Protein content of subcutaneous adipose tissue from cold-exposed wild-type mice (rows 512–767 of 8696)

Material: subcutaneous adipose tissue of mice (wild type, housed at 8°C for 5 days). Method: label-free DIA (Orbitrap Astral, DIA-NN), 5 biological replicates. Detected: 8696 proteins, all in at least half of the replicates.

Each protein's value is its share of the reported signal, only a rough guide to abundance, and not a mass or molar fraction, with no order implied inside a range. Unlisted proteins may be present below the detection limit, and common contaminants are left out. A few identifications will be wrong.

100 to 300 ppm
Gene	Protein id	Description
Aars1	Q8BGQ7	Alanine--tRNA ligase, cytoplasmic
Abcb9	Q9JJ59	ABC-type oligopeptide transporter ABCB9
Acaca	Q5SWU9	Acetyl-CoA carboxylase 1
Acad9	Q8JZN5	Complex I assembly factor ACAD9, mitochondrial
Acadsb	Q9DBL1	Short/branched chain specific acyl-CoA dehydrogenase, mitochondrial
Acbd5	Q5XG73	Acyl-CoA-binding domain-containing protein 5
Actn1	Q7TPR4	Alpha-actinin-1
Actr2	P61161	Actin-related protein 2
Actr3	Q99JY9	Actin-related protein 3
Adcy6	Q01341	Adenylate cyclase type 6
Adh5	P28474	Alcohol dehydrogenase class-3
Adhfe1	Q8R0N6	Hydroxyacid-oxoacid transhydrogenase, mitochondrial
Ahcyl2	Q68FL4	Putative adenosylhomocysteinase 3
Aifm1	Q9Z0X1	Apoptosis-inducing factor 1, mitochondrial
Aifm2	Q8BUE4	Ferroptosis suppressor protein 1
Akr1b8	P45377	Aldose reductase-related protein 2
Akr1c6	P70694	Estradiol 17 beta-dehydrogenase 5
Aldh3b2	E9Q3E1	Aldehyde dehydrogenase family 3 member B2
Aldh7a1	Q9DBF1	Alpha-aminoadipic semialdehyde dehydrogenase
Anxa4	P97429	Annexin A4
Anxa7	Q07076	Annexin A7
Ap2a2	P17427	AP-2 complex subunit alpha-2
Apoh	Q01339	Beta-2-glycoprotein 1
Arhgap1	Q5FWK3	Rho GTPase-activating protein 1
Arl8a	Q8VEH3	ADP-ribosylation factor-like protein 8A
Arpc1b	Q9WV32	Actin-related protein 2/3 complex subunit 1B
Arpc3	Q9JM76	Actin-related protein 2/3 complex subunit 3
Arpc5	Q9CPW4	Actin-related protein 2/3 complex subunit 5
Atp5mk	Q78IK2	ATP synthase F(0) complex subunit k, mitochondrial
Atp5pd	Q9DCX2	ATP synthase peripheral stalk subunit d, mitochondrial
Atp6v1b2	P62814	V-type proton ATPase subunit B, brain isoform
Auh	Q9JLZ3	Methylglutaconyl-CoA hydratase, mitochondrial
Blvra	Q9CY64	Biliverdin reductase A
Bzw1	Q9CQC6	eIF5-mimic protein 2
Ca1	P13634	Carbonic anhydrase 1
Ca4	Q64444	Carbonic anhydrase 4
Cand1	Q6ZQ38	Cullin-associated NEDD8-dissociated protein 1
Capg	P24452	Macrophage-capping protein
Capzb	P47757	F-actin-capping protein subunit beta
Cct3	P80318	T-complex protein 1 subunit gamma
Cct4	P80315	T-complex protein 1 subunit delta
Cct6a	P80317	T-complex protein 1 subunit zeta
Cd151	O35566	CD151 antigen
Cd47	Q61735	Leukocyte surface antigen CD47
Cd63	P41731	CD63 antigen
Cd9	P40240	CD9 antigen
Cisd1	Q91WS0	CDGSH iron-sulfur domain-containing protein 1
Ckb	Q04447	Creatine kinase B-type
Clic4	Q9QYB1	Chloride intracellular channel protein 4
Clybl	Q8R4N0	Citramalyl-CoA lyase, mitochondrial
Cmpk1	Q9DBP5	UMP-CMP kinase
Col15a1	O35206	Collagen alpha-1(XV) chain
Comt	O88587	Catechol O-methyltransferase
Copa	Q8CIE6	Coatomer subunit alpha
Copb2	O55029	Coatomer subunit beta'
Coro1b	Q9WUM3	Coronin-1B
Cox5b	P19536	Cytochrome c oxidase subunit 5B, mitochondrial
Cox6b1	P56391	Cytochrome c oxidase subunit 6B1
Cpq	Q9WVJ3	Carboxypeptidase Q
Crat	P47934	Carnitine O-acetyltransferase
Cstb	Q62426	Cystatin-B
Cyb5a	P56395	Cytochrome b5
Dag1	Q62165	Dystroglycan 1
Dars1	Q922B2	Aspartate--tRNA ligase, cytoplasmic
Dbt	P53395	Lipoamide acyltransferase component of branched-chain alpha-keto acid dehydrogenase complex, mitochondrial
Ddost	O54734	Dolichyl-diphosphooligosaccharide--protein glycosyltransferase 48 kDa subunit
Ddx39b	Q9Z1N5	Spliceosome RNA helicase Ddx39b
Ddx5	Q61656	Probable ATP-dependent RNA helicase DDX5
Dgat1	Q9Z2A7	Diacylglycerol O-acyltransferase 1
Dhrs1	Q99L04	Dehydrogenase/reductase SDR family member 1
Dhrs7b	Q99J47	Dehydrogenase/reductase SDR family member 7B
Dpep1	P31428	Dipeptidase 1
Dpp3	Q99KK7	Dipeptidyl peptidase 3
Dynll2	Q9D0M5	Dynein light chain 2, cytoplasmic
Ehhadh	Q9DBM2	Peroxisomal bifunctional enzyme
Eif4a2	P10630	Eukaryotic initiation factor 4A-II
Eif4e	P63073	Eukaryotic translation initiation factor 4E
Eml2	Q7TNG5	Echinoderm microtubule-associated protein-like 2
Entpd1	P55772	Ectonucleoside triphosphate diphosphohydrolase 1
Ergic3	Q9CQE7	Endoplasmic reticulum-Golgi intermediate compartment protein 3
Erlin2	Q8BFZ9	Erlin-2
Ermp1	Q3UVK0	Endoplasmic reticulum metallopeptidase 1
Fam3c	Q91VU0	Protein FAM3C
Fermt2	Q8CIB5	Fermitin family homolog 2
Fgb	Q8K0E8	Fibrinogen beta chain
Fkbp2	P45878	Peptidyl-prolyl cis-trans isomerase FKBP2
Flnb	Q80X90	Filamin-B
Fmo1	P50285	Flavin-containing monooxygenase 1
Foxred1	Q3TQB2	FAD-dependent oxidoreductase domain-containing protein 1
Gars1	Q9CZD3	Glycine--tRNA ligase
Gda	Q9R111	Guanine deaminase
Glod4	Q9CPV4	Glyoxalase domain-containing protein 4
Glrx3	Q9CQM9	Glutaredoxin-3
Gltp	Q9JL62	Glycolipid transfer protein
Gna11	P21278	Guanine nucleotide-binding protein subunit alpha-11
Gna13	P27601	Guanine nucleotide-binding protein subunit alpha-13
Gnai1	B2RSH2	Guanine nucleotide-binding protein G(i) subunit alpha-1
Gnaq	P21279	Guanine nucleotide-binding protein G(q) subunit alpha
Got2	P05202	Aspartate aminotransferase, mitochondrial
Gsta4	P24472	Glutathione S-transferase A4
Gstk1	Q9DCM2	Glutathione S-transferase kappa 1
Gsto1	O09131	Glutathione S-transferase omega-1
H2-K1	P01901	H-2 class I histocompatibility antigen, K-B alpha chain
H2-Q10	P01898	H-2 class I histocompatibility antigen, Q10 alpha chain
H2az1/H2az2	P0C0S6	Histone H2A.Z
Hibadh	Q99L13	3-hydroxyisobutyrate dehydrogenase, mitochondrial
Hnrnpab	Q99020	Heterogeneous nuclear ribonucleoprotein A/B
Hnrnpc	Q9Z204	Heterogeneous nuclear ribonucleoproteins C1/C2
Hnrnph1	O35737	Heterogeneous nuclear ribonucleoprotein H
Hnrnpm	Q9D0E1	Heterogeneous nuclear ribonucleoprotein M
Hnrnpul2	Q00PI9	Heterogeneous nuclear ribonucleoprotein U-like protein 2
Hp	Q61646	Haptoglobin
Hsd11b1	P50172	11-beta-hydroxysteroid dehydrogenase 1
Hsdl2	Q2TPA8	Hydroxysteroid dehydrogenase-like protein 2
Hspa12b	Q9CZJ2	Heat shock 70 kDa protein 12B
Hspa4	Q61316	Heat shock 70 kDa protein 4
Hspb1	P14602	Heat shock protein beta-1
Inmt	P40936	Indolethylamine N-methyltransferase
Iqgap1	Q9JKF1	Ras GTPase-activating-like protein IQGAP1
Itga1	Q3V3R4	Integrin alpha-1
Kpnb1	P70168	Importin subunit beta-1
Lamp1	P11438	Lysosome-associated membrane glycoprotein 1
Lap3	Q9CPY7	Cytosol aminopeptidase
Lims1	Q99JW4	LIM and senescent cell antigen-like-containing domain protein 1
Lman2	Q9DBH5	Vesicular integral-membrane protein VIP36
Lmnb1	P14733	Lamin-B1
Lrp1	Q91ZX7	Prolow-density lipoprotein receptor-related protein 1
Lrrc57	Q9D1G5	Leucine-rich repeat-containing protein 57
Lrrc59	Q922Q8	Leucine-rich repeat-containing protein 59
Lta4h	P24527	Leukotriene A-4 hydrolase
Mapk1	P63085	Mitogen-activated protein kinase 1
Mapk3	Q63844	Mitogen-activated protein kinase 3
Mat2a	Q3THS6	S-adenosylmethionine synthase isoform type-2
Mccc2	Q3ULD5	Methylcrotonoyl-CoA carboxylase beta chain, mitochondrial
Mecr	Q9DCS3	Enoyl-[acyl-carrier-protein] reductase, mitochondrial
Mest	Q07646	Mesoderm-specific transcript protein
Mgst3	Q9CPU4	Glutathione S-transferase 3, mitochondrial
Mmut	P16332	Methylmalonyl-CoA mutase, mitochondrial
Mpc2	Q9D023	Mitochondrial pyruvate carrier 2
Msra	Q9D6Y7	Mitochondrial peptide methionine sulfoxide reductase
Mtr	A6H5Y3	Methionine synthase
Myadm	O35682	Myeloid-associated differentiation marker
Nap1l1	P28656	Nucleosome assembly protein 1-like 1
Nap1l4	Q78ZA7	Nucleosome assembly protein 1-like 4
Ncl	P09405	Nucleolin
Ndel1	Q9ERR1	Nuclear distribution protein nudE-like 1
Ndufa12	Q7TMF3	NADH dehydrogenase [ubiquinone] 1 alpha subcomplex subunit 12
Ndufa2	Q9CQ75	NADH dehydrogenase [ubiquinone] 1 alpha subcomplex subunit 2
Ndufa8	Q9DCJ5	NADH dehydrogenase [ubiquinone] 1 alpha subcomplex subunit 8
Ndufc2	Q9CQ54	NADH dehydrogenase [ubiquinone] 1 subunit C2
Ndufs2	Q91WD5	NADH dehydrogenase [ubiquinone] iron-sulfur protein 2, mitochondrial
Ndufs4	Q9CXZ1	NADH dehydrogenase [ubiquinone] iron-sulfur protein 4, mitochondrial
Ndufs7	Q9DC70	NADH dehydrogenase [ubiquinone] iron-sulfur protein 7, mitochondrial
Ndufv1	Q91YT0	NADH dehydrogenase [ubiquinone] flavoprotein 1, mitochondrial
Npr3	P70180	Atrial natriuretic peptide receptor 3
Oplah	Q8K010	5-oxoprolinase
P06330	P06330	Ig heavy chain V region AC38 205.12
Pafah1b1	P63005	Platelet-activating factor acetylhydrolase IB subunit beta
Parva	Q9EPC1	Alpha-parvin
Pcbp1	P60335	Poly(rC)-binding protein 1
Pdcd6ip	Q9WU78	Programmed cell death 6-interacting protein
Pdia4	P08003	Protein disulfide-isomerase A4
Pdxk	Q8K183	Pyridoxal kinase
Pex1	Q5BL07	Peroxisomal ATPase PEX1
Pfkl	P12382	ATP-dependent 6-phosphofructokinase, liver type
Pi4ka	E9Q3L2	Phosphatidylinositol 4-kinase alpha
Plaat3	Q8R3U1	Phospholipase A and acyltransferase 3
Pls3	Q99K51	Plastin-3
Pmpca	Q9DC61	Mitochondrial-processing peptidase subunit alpha
Pon2	Q62086	Serum paraoxonase/arylesterase 2
Postn	Q62009	Periostin
Ppp1ca	P62137	Serine/threonine-protein phosphatase PP1-alpha catalytic subunit
Ppp2r5a	Q6PD03	Serine/threonine-protein phosphatase 2A 56 kDa regulatory subunit alpha isoform
Prdx3	P20108	Thioredoxin-dependent peroxide reductase, mitochondrial
Prep	Q9QUR6	Prolyl endopeptidase
Prodh	Q9WU79	Proline dehydrogenase 1, mitochondrial
Prxl2b	Q9DB60	Prostamide/prostaglandin F synthase
Psma2	P49722	Proteasome subunit alpha type-2
Psma3	O70435	Proteasome subunit alpha type-3
Psmb3	Q9R1P1	Proteasome subunit beta type-3
Psmb4	P99026	Proteasome subunit beta type-4
Psmc1	P62192	26S proteasome regulatory subunit 4
Psmc3	O88685	26S proteasome regulatory subunit 6A
Psmc5	P62196	26S proteasome regulatory subunit 8
Psmd11	Q8BG32	26S proteasome non-ATPase regulatory subunit 11
Psmd2	Q8VDM4	26S proteasome non-ATPase regulatory subunit 2
Ptpa	P58389	Serine/threonine-protein phosphatase 2A activator
Pura	P42669	Transcriptional activator protein Pur-alpha
Qdpr	Q8BVI4	Dihydropteridine reductase
Qsox1	Q8BND5	Sulfhydryl oxidase 1
Rab12	P35283	Ras-related protein Rab-12
Rab13	Q9DD03	Ras-related protein Rab-13
Rab14	Q91V41	Ras-related protein Rab-14
Rab18	P35293	Ras-related protein Rab-18
Ranbp1	P34022	Ran-specific GTPase-activating protein
Ranbp2	Q9ERU9	E3 SUMO-protein ligase RanBP2
Rap1a	P62835	Ras-related protein Rap-1A
Rasip1	Q3U0S6	Ras-interacting protein 1
Rnh1	Q91VI7	Ribonuclease inhibitor
Rpl11	Q9CXW4	Large ribosomal subunit protein uL5
Rpl14	Q9CR57	Large ribosomal subunit protein eL14
Rpl18	P35980	Large ribosomal subunit protein eL18
Rpl23	P62830	Large ribosomal subunit protein uL14
Rpl27a	P14115	Large ribosomal subunit protein uL15
Rpl5	P47962	Large ribosomal subunit protein uL18
Rpl7a	P12970	Large ribosomal subunit protein eL8
Rpn2	Q9DBG6	Dolichyl-diphosphooligosaccharide--protein glycosyltransferase subunit 2
Rps11	P62281	Small ribosomal subunit protein uS17
Rps14	P62264	Small ribosomal subunit protein uS11
Rps15a	P62245	Small ribosomal subunit protein uS8
Rps27	Q6ZWU9	Small ribosomal subunit protein eS27
Rps7	P62082	Small ribosomal subunit protein eS7
Rps9	Q6ZWN5	Small ribosomal subunit protein uS4
Sars1	P26638	Serine--tRNA ligase, cytoplasmic
Sec22b	O08547	Vesicle-trafficking protein SEC22b
Sec23ip	Q6NZC7	SEC23-interacting protein
Selenbp1	P17563	Methanethiol oxidase
Septin8	Q8CHH9	Septin-8
Serpinf1	P97298	Pigment epithelium-derived factor
Sfxn1	Q99JR1	Sideroflexin-1
Sgcd	P82347	Delta-sarcoglycan
Sh3gl1	Q62419	Endophilin-A2
Sigmar1	O55242	Sigma non-opioid intracellular receptor 1
Slc3a2	P10852	Amino acid transporter heavy chain SLC3A2
Sntb1	Q99L88	Beta-1-syntrophin
Snx2	Q9CWK8	Sorting nexin-2
Snx3	O70492	Sorting nexin-3
Sod1	P08228	Superoxide dismutase [Cu-Zn]
Sod2	P09671	Superoxide dismutase [Mn], mitochondrial
Srsf2	Q62093	Serine/arginine-rich splicing factor 2
Stip1	Q60864	Stress-induced-phosphoprotein 1
Syncrip	Q7TMK9	Heterogeneous nuclear ribonucleoprotein Q
Tagln2	Q9WVA4	Transgelin-2
Tbc1d9b	Q5SVR0	TBC1 domain family member 9B
Tcp1	P11983	T-complex protein 1 subunit alpha
Tmed9	Q99KF1	Transmembrane emp24 domain-containing protein 9
Tmem120a	Q8C1E7	Transmembrane protein 120A
Trap1	Q9CQN1	Heat shock protein 75 kDa, mitochondrial
Trarg1	Q8C838	Trafficking regulator of GLUT4 1
Tubb2a	Q7TMM9	Tubulin beta-2A chain
Ube2l3	P68037	Ubiquitin-conjugating enzyme E2 L3
Ube2n	P61089	Ubiquitin-conjugating enzyme E2 N
Ube2v1	Q9CZY3	Ubiquitin-conjugating enzyme E2 variant 1
Ugp2	Q91ZJ5	UTP--glucose-1-phosphate uridylyltransferase
Uqcr10	Q8R1I1	Cytochrome b-c1 complex subunit 9
Uqcrb	Q9D855	Cytochrome b-c1 complex subunit 7
Usp5	P56399	Ubiquitin carboxyl-terminal hydrolase 5
Vapa	Q9WV55	Vesicle-associated membrane protein-associated protein A
Vapb	Q9QY76	Vesicle-associated membrane protein-associated protein B
Vdac3	Q60931	Non-selective voltage-gated ion channel VDAC3
Vps26a	P40336	Vacuolar protein sorting-associated protein 26A
Vps29	Q9QZ88	Vacuolar protein sorting-associated protein 29
Vps53	Q8CCB4	Vacuolar protein sorting-associated protein 53 homolog
Vwa5a	Q99KC8	von Willebrand factor A domain-containing protein 5A
Wars1	P32921	Tryptophan--tRNA ligase, cytoplasmic
Wasf2	Q8BH43	Actin-binding protein WASF2